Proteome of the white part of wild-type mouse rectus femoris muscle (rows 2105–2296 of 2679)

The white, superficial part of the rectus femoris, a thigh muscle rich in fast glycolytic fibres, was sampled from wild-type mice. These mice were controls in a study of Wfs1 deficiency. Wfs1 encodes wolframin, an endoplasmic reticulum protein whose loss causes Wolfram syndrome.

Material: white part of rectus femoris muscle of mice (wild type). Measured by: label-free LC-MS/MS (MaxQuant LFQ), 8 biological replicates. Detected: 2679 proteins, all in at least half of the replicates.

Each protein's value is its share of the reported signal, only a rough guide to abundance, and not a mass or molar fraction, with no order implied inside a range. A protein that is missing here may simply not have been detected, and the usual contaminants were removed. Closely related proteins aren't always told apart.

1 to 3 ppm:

| gene | protein |
| --- | --- |
| Aasdhppt | L-aminoadipate-semialdehyde dehydrogenase-phosphopantetheinyl transferase |
| Abcb1a/Abcb1b | ATP-dependent translocase ABCB1 |
| Abcb8 | Mitochondrial potassium channel ATP-binding subunit |
| Abi3bp | ABI family member 3 binding protein |
| Abraxas2 | BRISC complex subunit Abraxas 2 |
| Acox3 | Peroxisomal acyl-coenzyme A oxidase 3 |
| Acsm5 | Acyl-coenzyme A synthetase ACSM5, mitochondrial |
| Aldh1l1 | Cytosolic 10-formyltetrahydrofolate dehydrogenase |
| Alg5 | Dolichyl-phosphate beta-glucosyltransferase |
| Alyref2/Alyref | Aly/REF export factor 2 |
| Anp32e | Acidic leucine-rich nuclear phosphoprotein 32 family member E |
| Ap2a1 | AP-2 complex subunit alpha-1 |
| Aqp1 | Aquaporin-1 |
| Arfgap1 | ADP-ribosylation factor GTPase-activating protein 1 |
| Arfgef1 | Brefeldin A-inhibited guanine nucleotide-exchange protein 1 |
| Aspa | Aspartoacylase |
| Ate1 | Arginyl-tRNA--protein transferase 1 |
| Atg3 | Ubiquitin-like-conjugating enzyme ATG3 |
| Atl3 | Atlastin-3 |
| Atp5if1 | ATPase inhibitor, mitochondrial |
| Atpaf2 | ATP synthase mitochondrial F1 complex assembly factor 2 |
| Auh | Methylglutaconyl-CoA hydratase, mitochondrial |
| Basp1 | Brain acid soluble protein 1 |
| Bicd2 | Protein bicaudal D homolog 2 |
| Bzw1 | eIF5-mimic protein 2 |
| C8a | Complement component C8 alpha chain |
| C8g | Complement component C8 gamma chain |
| Card19 | Caspase recruitment domain-containing protein 19 |
| Ccdc47 | PAT complex subunit CCDC47 |
| Ccdc6 | Coiled-coil domain-containing protein 6 |
| Cd47 | Leukocyte surface antigen CD47 |
| Clasp1 | CLIP-associating protein 1 |
| Clec10a | C-type lectin domain family 10 member A |
| Clint1 | Clathrin interactor 1 |
| Cnpy3 | Protein canopy homolog 3 |
| Coa7 | Cytochrome c oxidase assembly factor 7 |
| Col1a1 | Collagen alpha-1(I) chain |
| Cope | Coatomer subunit epsilon |
| Coq10a | Coenzyme Q-binding protein COQ10 homolog B, mitochondrial |
| Coro1a | Coronin-1A |
| Coro7 | Coronin-7 |
| Creld1 | Protein disulfide isomerase Creld1 |
| Crym | Ketimine reductase mu-crystallin |
| Cryzl1 | Quinone oxidoreductase-like protein 1 |
| Csad | Cysteine sulfinic acid decarboxylase |
| Dctn1 | Dynactin subunit 1 |
| Denr | Density-regulated protein |
| Dhps | Deoxyhypusine synthase |
| Dhx15 | ATP-dependent RNA helicase DHX15 |
| Dnajc19 | Mitochondrial import inner membrane translocase subunit TIM14 |
| Dpy30 | Protein dpy-30 homolog |
| Dynlt3 | Dynein light chain Tctex-type 3 |
| Ehd3 | EH domain-containing protein 3 |
| Eif2b4 | Translation initiation factor eIF2B subunit delta |
| Eif2b5 | Translation initiation factor eIF2B subunit epsilon |
| Ero1a | ERO1-like protein alpha |
| F12 | Coagulation factor XII |
| Faf1 | FAS-associated factor 1 |
| Fhit | Bis(5'-adenosyl)-triphosphatase |
| Flnb | Filamin-B |
| Fundc1 | FUN14 domain-containing protein 1 |
| Gabarap/Gabarapl1 | Gamma-aminobutyric acid receptor-associated protein |
| Gcat | 2-amino-3-ketobutyrate coenzyme A ligase, mitochondrial |
| Gm20441 | glutathione transferase |
| Gnaq | Guanine nucleotide-binding protein G(q) subunit alpha |
| Gsk3a | Glycogen synthase kinase-3 alpha |
| Gsn | Gelsolin |
| H2-D1 | H-2 class I histocompatibility antigen, D-B alpha chain |
| H2-K1 | H-2 class I histocompatibility antigen, K-B alpha chain |
| Higd1a | HIG1 domain family member 1A, mitochondrial |
| Hmgcs2 | Hydroxymethylglutaryl-CoA synthase, mitochondrial |
| Ifi35 | Interferon-induced 35 kDa protein homolog |
| Ighv1-72/Ighv1-62-3 | Ig heavy chain V region 1-72 |
| Ighv5-17 | Ig heavy chain V region MOPC 21 |
| Ighv5-6 | Ig heavy chain V region 345 |
| Igkv4-70 | Ig kappa chain V-VI region NQ5-78.2.6 |
| Igkv5-39 | Immunoglobulin kappa variable 5-39 |
| Igkv9-124 | Immunoglobulin kappa chain variable 9-124 |
| Il1rap | Interleukin-1 receptor accessory protein |
| Inpp5a | Inositol polyphosphate-5-phosphatase A |
| Jchain | Immunoglobulin J chain |
| Klkb1 | Plasma kallikrein |
| Lars2 | Probable leucine--tRNA ligase, mitochondrial |
| Lgmn | Legumain |
| Lmnb1 | Lamin-B1 |
| Lnpk | Endoplasmic reticulum junction formation protein lunapark |
| Lpin1 | Phosphatidate phosphatase LPIN1 |
| Lrrc38 | Leucine-rich repeat-containing protein 38 |
| Lrrc47 | Leucine-rich repeat-containing protein 47 |
| Lsm2 | U6 snRNA-associated Sm-like protein LSm2 |
| Lsm4 | U6 snRNA-associated Sm-like protein LSm4 |
| Lsm6 | U6 snRNA-associated Sm-like protein LSm6 |
| Lyplal1 | Lysophospholipase-like protein 1 |
| Lyrm4 | LYR motif-containing protein 4 |
| Lyve1 | Lymphatic vessel endothelial hyaluronic acid receptor 1 |
| Map7d1 | MAP7 domain-containing protein 1 |
| Mcu | Calcium uniporter protein, mitochondrial |
| Mgst1 | Microsomal glutathione S-transferase 1 |
| Mia3 | Transport and Golgi organization protein 1 homolog |
| Mrpl1 | Large ribosomal subunit protein uL1m |
| Mrpl14 | Large ribosomal subunit protein uL14m |
| Mrpl19 | Large ribosomal subunit protein bL19m |
| Mrpl28 | Large ribosomal subunit protein bL28m |
| Mrpl37 | Large ribosomal subunit protein mL37 |
| Mrpl39 | Large ribosomal subunit protein mL39 |
| Mrpl41 | Large ribosomal subunit protein mL41 |
| Mrpl43 | Large ribosomal subunit protein mL43 |
| Mrpl45 | Large ribosomal subunit protein mL45 |
| Msrb2 | Methionine-R-sulfoxide reductase B2, mitochondrial |
| Mt-Cyb | Cytochrome b |
| Mtatp6 | ATP synthase F(0) complex subunit a |
| Mtdh | Protein LYRIC |
| Mtfr1l | Mitochondrial fission regulator 1-like |
| Mtnd1 | NADH-ubiquinone oxidoreductase chain 1 |
| Mycbp | c-Myc-binding protein |
| Ndufaf2 | NADH dehydrogenase [ubiquinone] 1 alpha subcomplex assembly factor 2 |
| Ndufaf3 | NADH dehydrogenase [ubiquinone] 1 alpha subcomplex assembly factor 3 |
| Nedd4l | E3 ubiquitin-protein ligase NEDD4-like |
| Nherf2 | Na(+)/H(+) exchange regulatory cofactor NHE-RF2 |
| Nolc1 | Nucleolar and coiled-body phosphoprotein 1 |
| Nt5c3b | 7-methylguanosine phosphate-specific 5'-nucleotidase |
| Nub1 | NEDD8 ultimate buster 1 |
| Nudcd1 | NudC domain-containing protein 1 |
| Nudcd3 | NudC domain-containing protein 3 |
| Osbpl9 | Oxysterol-binding protein-related protein 9 |
| Oxnad1 | Oxidoreductase NAD-binding domain-containing protein 1 |
| P01638 | Ig kappa chain V-V region L6 |
| P4ha1 | Prolyl 4-hydroxylase subunit alpha-1 |
| Pa2g4 | Proliferation-associated protein 2G4 |
| Paip1 | Polyadenylate-binding protein-interacting protein 1 |
| Pals2 | Protein PALS2 |
| Pam16 | Mitochondrial import inner membrane translocase subunit TIM16 |
| Parp3 | Protein mono-ADP-ribosyltransferase PARP3 |
| Parva | Alpha-parvin |
| Pbdc1 | Protein PBDC1 |
| Pcyt1a | Choline-phosphate cytidylyltransferase A |
| Pggt1b | Geranylgeranyl transferase type-1 subunit beta |
| Pitpnb | Phosphatidylinositol transfer protein beta isoform |
| Ppp1r14c | Protein phosphatase 1 regulatory subunit 14C |
| Ppp2cb | Serine/threonine-protein phosphatase 2A catalytic subunit beta isoform |
| Preb | Guanine nucleotide-exchange factor SEC12 |
| Prkcd | Protein kinase C delta type |
| Prmt7 | Protein arginine N-methyltransferase 7 |
| Prnp | Major prion protein |
| Prpf19 | Pre-mRNA-processing factor 19 |
| Prune2 | Protein prune homolog 2 |
| Psip1 | PC4 and SFRS1-interacting protein |
| Psmb8 | Proteasome subunit beta type-8 |
| Psme3 | Proteasome activator complex subunit 3 |
| Psmg1 | Proteasome assembly chaperone 1 |
| Qrsl1 | Glutamyl-tRNA(Gln) amidotransferase subunit A, mitochondrial |
| Rab8a | Ras-related protein Rab-8A |
| Rabif | Guanine nucleotide exchange factor MSS4 |
| Ranbp3 | Ran-binding protein 3 |
| Rangap1 | Ran GTPase-activating protein 1 |
| Rnaset2b | Ribonuclease T2 |
| Rpl29 | Large ribosomal subunit protein eL29 |
| Rpl38 | Large ribosomal subunit protein eL38 |
| Rpl9 | Large ribosomal subunit protein uL6 |
| Rps6kb2 | Ribosomal protein S6 kinase beta-2 |
| Rrbp1 | Ribosome-binding protein 1 |
| Rrm1 | Ribonucleoside-diphosphate reductase large subunit |
| S100a13 | Protein S100-A13 |
| S100b | Protein S100-B |
| Scly | Selenocysteine lyase |
| Sec23ip | SEC23-interacting protein |
| Sec24c | SEC24 homolog C, COPII coat complex component |
| Serpina10 | Protein Z-dependent protease inhibitor |
| Slc25a35 | Solute carrier family 25 member 35 |
| Slc2a4 | Solute carrier family 2, facilitated glucose transporter member 4 |
| Snd1 | Staphylococcal nuclease domain-containing protein 1 |
| Snrpd1 | Small nuclear ribonucleoprotein Sm D1 |
| Srrm1 | Serine/arginine repetitive matrix protein 1 |
| Stk24/Stk25/Stk26 | Serine/threonine-protein kinase 24 |
| Stt3b | Dolichyl-diphosphooligosaccharide--protein glycosyltransferase subunit STT3B |
| Sun2 | SUN domain-containing protein 2 |
| Tha1 | L-threonine aldolase |
| Tmed2 | Transmembrane emp24 domain-containing protein 2 |
| Tmed9 | Transmembrane emp24 domain-containing protein 9 |
| Tmx1 | Thioredoxin-related transmembrane protein 1 |
| Trim55 | Tripartite motif-containing 55 |
| Tsc22d3 | TSC22 domain family protein 3 |
| Tstd3 | Thiosulfate sulfurtransferase/rhodanese-like domain-containing protein 3 |
| Txnl4a | Thioredoxin-like protein 4A |
| U2af2 | Splicing factor U2AF 65 kDa subunit |
| Ucp3 | Putative mitochondrial transporter UCP3 |
| Ufsp2 | Ufm1-specific protease 2 |
| Ugdh | UDP-glucose 6-dehydrogenase |
| Vps4a | Vacuolar protein sorting-associated protein 4A |
| Xirp2 | Xin actin-binding repeat-containing protein 2 |
| Xpo7 | Exportin-7 |
| Zng1 | Zinc-regulated GTPase metalloprotein activator 1 |